## Aedes aegypti 5575417, DNA replication licensing factor MCM3

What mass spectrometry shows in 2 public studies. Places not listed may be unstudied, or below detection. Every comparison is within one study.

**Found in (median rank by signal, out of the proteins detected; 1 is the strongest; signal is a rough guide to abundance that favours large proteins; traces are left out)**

- embryo (Aedes aegypti with Wolbachia pipientis) [#360 of 1000 (1 study)]
- Aag-2 cells [#650 of 1400 (1 study)]
- Aag-2 cells (Aedes aegypti with Chikungunya virus) [#630 of 1300 (1 study)]
- testis (Aedes aegypti with Wolbachia pipientis) [#1500 of 2400 (1 study)]

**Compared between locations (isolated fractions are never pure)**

- early embryo vs testis [Aedes aegypti]: 3.4× higher (n=3)